Caenorhabditis elegans bli-3 (Dual oxidase 1) [O61213]

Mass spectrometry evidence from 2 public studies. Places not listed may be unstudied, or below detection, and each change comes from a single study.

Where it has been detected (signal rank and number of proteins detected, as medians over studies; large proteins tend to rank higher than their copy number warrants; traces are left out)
* whole body	#3400 of 5300 (1 study)
* whole animal	#3700 of 6000 (1 study)
* L4 larva	#3900 of 6000 (1 study)